# Aged versus control human WI-38 lung fibroblasts: whole-cell proteome [1-344 of 1720]

WI-38 is a normal human fetal lung fibroblast line that stops dividing after a limited number of population doublings and becomes senescent. In this experiment, aged WI-38 cells were compared with control cultures. Senescent cells leave the cell cycle for good, enlarge, build up lysosomes and secrete inflammatory and matrix factors.

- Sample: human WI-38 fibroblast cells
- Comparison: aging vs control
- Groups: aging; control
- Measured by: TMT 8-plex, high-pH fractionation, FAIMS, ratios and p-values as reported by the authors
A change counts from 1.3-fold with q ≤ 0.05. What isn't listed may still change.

Of 6566 proteins compared, 589 were higher and 1131 lower in “aging” than in “control”.

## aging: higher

| gene name | protein id | fold |
| --- | --- | --- |
| SYNPO2 | Q9UMS6 | 18-fold |
| CD36 | P16671 | 11-fold |
| ANGPTL4 | Q9BY76 | 10-fold |
| PRUNE2 | Q8WUY3 | 9.5-fold |
| AK4 | P27144 | 8.2-fold |
| BMPER | Q8N8U9 | 7.8-fold |
| CNN1 | P51911 | 7.4-fold |
| CAVIN4 | Q5BKX8 | 7-fold |
| DPP4 | P27487 | 6.7-fold |
| WNT16 | Q9UBV4 | 6.7-fold |
| SCUBE3 | Q8IX30 | 6.6-fold |
| IGFBP3 | P17936 | 6.4-fold |
| CLDN1 | O95832 | 5.9-fold |
| FTL | P02792 | 5.7-fold |
| DES | P17661 | 5.6-fold |
| THSD4 | Q6ZMP0 | 5.3-fold |
| TGFBI | Q15582 | 5.2-fold |
| ADA | P00813 | 5.1-fold |
| ICAM1 | P05362 | 5-fold |
| GALNT15 | Q8N3T1 | 4.9-fold |
| FMN2 | Q9NZ56 | 4.9-fold |
| RELN | P78509 | 4.8-fold |
| TNC | P24821 | 4.7-fold |
| GM2A | P17900 | 4.7-fold |
| ASAH1 | Q13510 | 4.7-fold |
| ACP3 | P15309 | 4.7-fold |
| ITPR1 | Q14643 | 4.6-fold |
| VWF | P04275 | 4.6-fold |
| IGFBP5 | P24593 | 4.6-fold |
| IDUA | P35475 | 4.5-fold |
| IRAG1 | Q9Y6F6 | 4.4-fold |
| HTRA1 | Q92743 | 4.4-fold |
| FGL2 | Q14314 | 4.3-fold |
| DHRS3 | O75911 | 4.3-fold |
| FBN2 | P35556 | 4.2-fold |
| HSD17B2 | P37059 | 4.2-fold |
| GGT1 | P19440 | 4.1-fold |
| ADAMTSL4 | Q6UY14 | 4-fold |
| GLB1 | P16278 | 3.9-fold |
| SGSH | P51688 | 3.9-fold |
| MAP3K7CL | P57077 | 3.9-fold |
| SERPINI1 | Q99574 | 3.8-fold |
| ADAMTS13 | Q76LX8 | 3.8-fold |
| JPH2 | Q9BR39 | 3.8-fold |
| DPP7 | Q9UHL4 | 3.8-fold |
| ADAMTS19 | Q8TE59 | 3.8-fold |
| GAA | P10253 | 3.8-fold |
| SPEG | Q15772 | 3.7-fold |
| ANGPT1 | Q15389 | 3.7-fold |
| SOD2 | P04179 | 3.7-fold |
| PLXNB1 | O43157 | 3.6-fold |
| LMOD1 | P29536 | 3.6-fold |
| PCYOX1 | Q9UHG3 | 3.6-fold |
| CES2 | O00748 | 3.5-fold |
| RCN3 | Q96D15 | 3.5-fold |
| CYB5A | P00167 | 3.5-fold |
| TXNIP | Q9H3M7 | 3.5-fold |
| HSPB7 | Q9UBY9 | 3.5-fold |
| CORO6 | Q6QEF8 | 3.5-fold |
| PTGS1 | P23219 | 3.4-fold |
| NAGA | P17050 | 3.4-fold |
| FBLN2 | P98095 | 3.4-fold |
| LAMA4 | Q16363 | 3.4-fold |
| CPA4 | Q9UI42 | 3.4-fold |
| PVR | P15151 | 3.4-fold |
| AMPD3 | Q01432 | 3.4-fold |
| NAALADL2 | Q58DX5 | 3.4-fold |
| ATP6V0A1 | Q93050 | 3.4-fold |
| RECK | O95980 | 3.4-fold |
| PLIN2 | Q99541 | 3.4-fold |
| SVEP1 | Q4LDE5 | 3.3-fold |
| FBN1 | P35555 | 3.3-fold |
| PALMD | Q9NP74 | 3.3-fold |
| HEXB | P07686 | 3.3-fold |
| MAN2B2 | Q9Y2E5 | 3.3-fold |
| CALD1 | Q05682 | 3.3-fold |
| SYNPO2L | Q9H987 | 3.3-fold |
| TMOD1 | P28289 | 3.3-fold |
| PLBD2 | Q8NHP8 | 3.3-fold |
| C3 | P01024 | 3.2-fold |
| TP53I11 | O14683 | 3.2-fold |
| CTSA | P10619 | 3.2-fold |
| SYNGR2 | O43760 | 3.2-fold |
| SHANK2 | Q9UPX8 | 3.2-fold |
| CPQ | Q9Y646 | 3.1-fold |
| MGARP | Q8TDB4 | 3.1-fold |
| ANO1 | Q5XXA6 | 3.1-fold |
| SQOR | Q9Y6N5 | 3.1-fold |
| NPC2 | P61916 | 3.1-fold |
| CYB5R1 | Q9UHQ9 | 3.1-fold |
| EFEMP1 | Q12805 | 3-fold |
| RDH10 | Q8IZV5 | 3-fold |
| GALC | P54803 | 3-fold |
| NAPB | Q9H115 | 3-fold |
| PRSS23 | O95084 | 3-fold |
| SELENOM | Q8WWX9 | 3-fold |
| TPM2 | P07951 | 3-fold |
| TGFB2 | P61812 | 3-fold |
| VSIR | Q9H7M9 | 3-fold |
| THY1 | P04216 | 3-fold |
| VCAM1 | P19320 | 3-fold |
| FTH1 | P02794 | 3-fold |
| COL4A1 | P02462 | 2.9-fold |
| EMILIN1 | Q9Y6C2 | 2.9-fold |
| ATP2B4 | P23634 | 2.9-fold |
| F10 | P00742 | 2.9-fold |
| EFEMP2 | O95967 | 2.9-fold |
| TGM2 | P21980 | 2.9-fold |
| LPCAT2 | Q7L5N7 | 2.9-fold |
| CD9 | P21926 | 2.9-fold |
| MFGE8 | Q08431 | 2.9-fold |
| GBA1 | P04062 | 2.9-fold |
| CTSD | P07339 | 2.9-fold |
| SGCD | Q92629 | 2.9-fold |
| ITGA7 | Q13683 | 2.9-fold |
| GPC4 | O75487 | 2.9-fold |
| ARSA | P15289 | 2.8-fold |
| CNTN3 | Q9P232 | 2.8-fold |
| APOL2 | Q9BQE5 | 2.8-fold |
| SIAE | Q9HAT2 | 2.8-fold |
| TPM1 | P09493 | 2.8-fold |
| PCDHGA4 | Q9Y5G9 | 2.8-fold |
| NID2 | Q14112 | 2.8-fold |
| FLOT2 | Q14254 | 2.8-fold |
| MAN2B1 | O00754 | 2.8-fold |
| KIT | P10721 | 2.8-fold |
| TCAF2 | A6NFQ2 | 2.7-fold |
| HLA-B | P01889 | 2.7-fold |
| COLEC10 | Q9Y6Z7 | 2.7-fold |
| C1QTNF5 | Q9BXJ0 | 2.7-fold |
| SLC17A5 | Q9NRA2 | 2.7-fold |
| ACTA2 | P62736 | 2.7-fold |
| HSPG2 | P98160 | 2.6-fold |
| HGSNAT | Q68CP4 | 2.6-fold |
| FHL2 | Q14192 | 2.6-fold |
| PSAP | P07602 | 2.6-fold |
| SLC20A2 | Q08357 | 2.6-fold |
| TMOD2 | Q9NZR1 | 2.6-fold |
| COBLL1 | Q53SF7 | 2.6-fold |
| CTSB | P07858 | 2.6-fold |
| MAMDC2 | Q7Z304 | 2.6-fold |
| LSAMP | Q13449 | 2.6-fold |
| STS | P08842 | 2.6-fold |
| PPP1R12C | Q9BZL4 | 2.6-fold |
| FILIP1L | Q4L180 | 2.6-fold |
| ABCC4 | O15439 | 2.6-fold |
| LDAF1 | Q96B96 | 2.6-fold |
| POSTN | Q15063 | 2.6-fold |
| CAV2 | P51636 | 2.6-fold |
| DNASE2 | O00115 | 2.6-fold |
| HEXA | P06865 | 2.6-fold |
| CYBRD1 | Q53TN4 | 2.6-fold |
| PDIA5 | Q14554 | 2.6-fold |
| PALM2AKAP2 | Q9Y2D5 | 2.6-fold |
| CAV1 | Q03135 | 2.5-fold |
| PSD3 | Q9NYI0 | 2.5-fold |
| CD47 | Q08722 | 2.5-fold |
| WFS1 | O76024 | 2.5-fold |
| ACAA1 | P09110 | 2.5-fold |
| SYNGR1 | O43759 | 2.5-fold |
| PARP9 | Q8IXQ6 | 2.5-fold |
| ANPEP | P15144 | 2.5-fold |
| PRKAA2 | P54646 | 2.5-fold |
| STOM | P27105 | 2.5-fold |
| ICAM5 | Q9UMF0 | 2.5-fold |
| SLC2A13 | Q96QE2 | 2.5-fold |
| GRN | P28799 | 2.5-fold |
| FLRT2 | O43155 | 2.5-fold |
| TMEM175 | Q9BSA9 | 2.5-fold |
| TNFRSF10C | O14798 | 2.5-fold |
| THBS1 | P07996 | 2.5-fold |
| F3 | P13726 | 2.5-fold |

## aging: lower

| gene | accession | fold |
| --- | --- | --- |
| H1-1 | Q02539 | 23-fold |
| H1-3 | P16402 | 22-fold |
| H1-5 | P16401 | 21-fold |
| TPX2 | Q9ULW0 | 20-fold |
| RACGAP1 | Q9H0H5 | 20-fold |
| MASTL | Q96GX5 | 20-fold |
| TYMS | P04818 | 20-fold |
| H1-2 | P16403 | 20-fold |
| KIF14 | Q15058 | 19-fold |
| KIF4A | O95239 | 16-fold |
| KIF15 | Q9NS87 | 16-fold |
| TK1 | P04183 | 15-fold |
| CDK1 | P06493 | 14-fold |
| H1-4 | P10412 | 14-fold |
| MCM7 | P33993 | 14-fold |
| SPC25 | Q9HBM1 | 14-fold |
| MCM4 | P33991 | 12-fold |
| MCM3 | P25205 | 12-fold |
| PKMYT1 | Q99640 | 11-fold |
| DLGAP5 | Q15398 | 11-fold |
| MCM6 | Q14566 | 11-fold |
| PRC1 | O43663 | 11-fold |
| MCM5 | P33992 | 9.7-fold |
| NCAPG | Q9BPX3 | 9.7-fold |
| MCM2 | P49736 | 9.5-fold |
| PBK | Q96KB5 | 9-fold |
| HMGB2 | P26583 | 8.8-fold |
| WDHD1 | O75717 | 8.6-fold |
| TOP2A | P11388 | 8.6-fold |
| ANLN | Q9NQW6 | 8.4-fold |
| CHAF1B | Q13112 | 8.3-fold |
| NASP | P49321 | 8.3-fold |
| APOBEC3B | Q9UH17 | 8.3-fold |
| CIP2A | Q8TCG1 | 7.8-fold |
| H2AZ1 | P0C0S5 | 7.8-fold |
| NCAPH | Q15003 | 7.8-fold |
| SCD | O00767 | 7.7-fold |
| UHRF1 | Q96T88 | 7.6-fold |
| QSER1 | Q2KHR3 | 7.6-fold |
| PTMA | P06454 | 7.5-fold |
| FADS2 | O95864 | 7.4-fold |
| RRM2 | P31350 | 7.4-fold |
| RFC3 | P40938 | 7.1-fold |
| KIF23 | Q02241 | 7-fold |
| SMC2 | O95347 | 6.9-fold |
| CCDC8 | Q9H0W5 | 6.9-fold |
| SMC4 | Q9NTJ3 | 6.9-fold |
| CENPH | Q9H3R5 | 6.9-fold |
| NCAPD2 | Q15021 | 6.8-fold |
| KIF11 | P52732 | 6.8-fold |
| PTGFRN | Q9P2B2 | 6.8-fold |
| CIT | O14578 | 6.6-fold |
| POLD3 | Q15054 | 6.6-fold |
| SLC7A2 | P52569 | 6.5-fold |
| LIG1 | P18858 | 6.5-fold |
| TMEM119 | Q4V9L6 | 6.3-fold |
| HMGN2 | P05204 | 6.3-fold |
| NSD2 | O96028 | 6.1-fold |
| TRIP13 | Q15645 | 6-fold |
| RFC5 | P40937 | 6-fold |
| TMPO | P42166 | 5.9-fold |
| SPC24 | Q8NBT2 | 5.8-fold |
| H1-10 | Q92522 | 5.8-fold |
| CENPF | P49454 | 5.8-fold |
| DUT | P33316 | 5.8-fold |
| H3C1 | P68431 | 5.7-fold |
| H2AC21 | Q8IUE6 | 5.7-fold |
| H2BC20P | Q6DN03 | 5.6-fold |
| DDX39A | O00148 | 5.5-fold |
| RRM1 | P23921 | 5.4-fold |
| SPATA2L | Q8IUW3 | 5.4-fold |
| CHAF1A | Q13111 | 5.3-fold |
| DNMT1 | P26358 | 5.2-fold |
| PRIM1 | P49642 | 5.2-fold |
| L3MBTL3 | Q96JM7 | 5.2-fold |
| DNAJC9 | Q8WXX5 | 5.1-fold |
| TNFRSF19 | Q9NS68 | 5.1-fold |
| POLA2 | Q14181 | 5.1-fold |
| CBS | P35520 | 5.1-fold |
| HAT1 | O14929 | 5.1-fold |
| POLE3 | Q9NRF9 | 4.9-fold |
| RIF1 | Q5UIP0 | 4.9-fold |
| GFPT2 | O94808 | 4.9-fold |
| LMNB1 | P20700 | 4.9-fold |
| KNSTRN | Q9Y448 | 4.8-fold |
| PSIP1 | O75475 | 4.7-fold |
| RCC2 | Q9P258 | 4.6-fold |
| H2BC26 | Q8N257 | 4.5-fold |
| PCOLCE | Q15113 | 4.4-fold |
| HMGB3 | O15347 | 4.4-fold |
| SV2A | Q7L0J3 | 4.4-fold |
| MCMBP | Q9BTE3 | 4.4-fold |
| HMGCS1 | Q01581 | 4.4-fold |
| RPL22L1 | Q6P5R6 | 4.3-fold |
| SLBP | Q14493 | 4.3-fold |
| WNK4 | Q96J92 | 4.3-fold |
| HMGB1 | P09429 | 4.3-fold |
| SAMD1 | Q6SPF0 | 4.3-fold |
| MIS12 | Q9H081 | 4.3-fold |
| CKAP2 | Q8WWK9 | 4.3-fold |
| MKI67 | P46013 | 4.2-fold |
| H3-3A | P84243 | 4.2-fold |
| H2BC13 | Q99880 | 4.2-fold |
| PFAS | O15067 | 4.1-fold |
| RFC4 | P35249 | 4.1-fold |
| MAD2L1 | Q13257 | 4-fold |
| PCNA | P12004 | 4-fold |
| TSPYL5 | Q86VY4 | 4-fold |
| TCEA1 | P23193 | 4-fold |
| PHGDH | O43175 | 4-fold |
| RFC1 | P35251 | 4-fold |
| TBX3 | O15119 | 3.9-fold |
| PWWP2A | Q96N64 | 3.9-fold |
| NAF1 | Q96HR8 | 3.9-fold |
| POLD1 | P28340 | 3.9-fold |
| SPIN1 | Q9Y657 | 3.9-fold |
| CBX5 | P45973 | 3.8-fold |
| FEN1 | P39748 | 3.8-fold |
| IQGAP3 | Q86VI3 | 3.8-fold |
| SIRT1 | Q96EB6 | 3.8-fold |
| TBX2 | Q13207 | 3.8-fold |
| SHCBP1 | Q8NEM2 | 3.8-fold |
| H2AC4 | P04908 | 3.8-fold |
| BAZ1A | Q9NRL2 | 3.7-fold |
| NSL1 | Q96IY1 | 3.7-fold |
| H4C1 | P62805 | 3.7-fold |
| SMC6 | Q96SB8 | 3.7-fold |
| DCK | P27707 | 3.7-fold |
| FKBP5 | Q13451 | 3.7-fold |
| C9orf78 | Q9NZ63 | 3.6-fold |
| TIA1 | P31483 | 3.6-fold |
| DDX21 | Q9NR30 | 3.6-fold |
| MDC1 | Q14676 | 3.6-fold |
| TMA16 | Q96EY4 | 3.6-fold |
| VRK1 | Q99986 | 3.5-fold |
| RFC2 | P35250 | 3.5-fold |
| CDKAL1 | Q5VV42 | 3.5-fold |
| ARID2 | Q68CP9 | 3.5-fold |
| UBR7 | Q8N806 | 3.4-fold |
| SP3 | Q02447 | 3.4-fold |
| VEZF1 | Q14119 | 3.4-fold |
| SMARCC1 | Q92922 | 3.4-fold |
| KAT7 | O95251 | 3.4-fold |
| GPATCH4 | Q5T3I0 | 3.4-fold |
| FOSL1 | P15407 | 3.4-fold |
| MBD3 | O95983 | 3.4-fold |
| SAAL1 | Q96ER3 | 3.4-fold |
| KPNA2 | P52292 | 3.4-fold |
| SLC38A2 | Q96QD8 | 3.4-fold |
| TRIR | Q9BQ61 | 3.3-fold |
| TAX1BP1 | Q86VP1 | 3.3-fold |
| SP1 | P08047 | 3.3-fold |
| ZCCHC8 | Q6NZY4 | 3.3-fold |
| NSMCE3 | Q96MG7 | 3.3-fold |
| NOB1 | Q9ULX3 | 3.3-fold |
| LBR | Q14739 | 3.3-fold |
| LTV1 | Q96GA3 | 3.3-fold |
| PMF1 | Q6P1K2 | 3.2-fold |
| CBX3 | Q13185 | 3.2-fold |
| DIAPH3 | Q9NSV4 | 3.2-fold |
| ZNF280C | Q8ND82 | 3.2-fold |
| MSH6 | P52701 | 3.2-fold |
| YJU2 | Q9BW85 | 3.2-fold |
| AXL | P30530 | 3.2-fold |
| MSH2 | P43246 | 3.2-fold |
| SSRP1 | Q08945 | 3.2-fold |
| SEMA3A | Q14563 | 3.2-fold |
| SUPT16H | Q9Y5B9 | 3.1-fold |
| RSRC2 | Q7L4I2 | 3.1-fold |
| FAM50A | Q14320 | 3.1-fold |
| NBR1 | Q14596 | 3.1-fold |
| ZNF644 | Q9H582 | 3.1-fold |

The loss of DNA replication and mitosis proteins (MCM2–7, TYMS, TK1, CDK1, TOP2A, mitotic kinesins) and of the linker histones H1.1–H1.5 marks the aged cells as non-dividing, so much of the list reflects that they have stopped cycling. The proteins that rise include secreted and matrix factors typical of senescence (IGFBP3, TGFBI, TNC, ANGPTL4, ICAM1) and lysosomal enzymes (ASAH1, GM2A). Contractile and smooth-muscle proteins such as desmin, calponin-1 and synaptopodin-2 also rise, which suggests a myofibroblast-like shift in the aged cultures.